## Tumor necrosis factor receptor superfamily member 4 (TNFRSF4), Homo sapiens [P43489]

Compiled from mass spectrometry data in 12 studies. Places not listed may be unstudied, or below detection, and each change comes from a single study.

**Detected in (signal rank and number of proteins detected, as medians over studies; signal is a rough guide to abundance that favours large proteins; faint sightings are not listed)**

* JeKo-1 cells: rank 2700 of 5500 (1 study)
* HMy2.C1R cells: rank 3200 of 7700 (1 study)
* activated CD4+ T cells: rank 2300 of 3400 (1 study)
* CD4+ T cells: rank 3700 of 7700 (2 studies, 3000 to 4500)
* CD4+ CAR-T cells: rank 3200 of 5100 (1 study)
* RC-K8 cells: rank 4000 of 7800 (1 study)

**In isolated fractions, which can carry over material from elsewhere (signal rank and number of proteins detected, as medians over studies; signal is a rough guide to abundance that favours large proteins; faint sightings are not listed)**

* C91/PL cells, virions (Homo sapiens with Human T-lymphotropic virus 1): rank 470 of 2100 (1 study)
* ARH-77 cells, cell surface: rank 630 of 2500 (1 study)

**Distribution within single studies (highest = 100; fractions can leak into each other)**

* HPB-ALL cells 100, COG-LL-356h cells 24, CCRF-CEM cells 23, KARPAS-45 cells 23, down to SUP-B15 cells 2

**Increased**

* 24 h after BCR stimulation vs before stimulation, in primary chronic lymphocytic leukemia B cells from peripheral blood of patients, cultured ex vivo: quantified only in 24 h (n=6)

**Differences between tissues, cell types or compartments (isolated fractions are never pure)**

* membrane/organelle fraction vs cytosol, resting cells, in Homo sapiens CD4+ T cells: 8.3x higher (n=3)
* RS4;11 B-ALL cells vs EBV B lymphoblastoid cells, in Homo sapiens cell surface: quantified only in EBV B cells (n=3)